**CL 34:1_36:2**

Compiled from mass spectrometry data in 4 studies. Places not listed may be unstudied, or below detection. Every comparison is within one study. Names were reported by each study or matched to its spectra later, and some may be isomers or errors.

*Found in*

- basal ganglia (Mus musculus)	2 studies
- cerebellum (Mus musculus)	2 studies
- cerebral cortex (Mus musculus)	2 studies
- hippocampus (Mus musculus)	2 studies
- hypothalamus (Mus musculus)	2 studies
- medulla (Mus musculus)	2 studies
- midbrain (Mus musculus)	2 studies
- olfactory bulb (Mus musculus)	2 studies
- pons (Mus musculus)	2 studies
- thalamus (Mus musculus)	2 studies
- adrenal gland (Mus musculus)	1 study
- brain (Mus musculus)	1 study

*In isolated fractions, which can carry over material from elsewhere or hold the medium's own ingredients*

- heart, mitochondria (Mus musculus)	1 study

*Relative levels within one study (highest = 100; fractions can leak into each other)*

- Mus musculus: olfactory bulb 100, hypothalamus 72, midbrain 66, cerebellum 55, down to basal ganglia 29

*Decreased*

- brain of 8-10 week old male C57BL/6J mice; Fads2 knockout vs wild type: 1.8× (n=3)

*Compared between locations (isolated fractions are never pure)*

- brain regions of 92-week-old wild-type C57BL/6N mice; olfactory bulb vs cerebral cortex: 2.9× higher (n=15)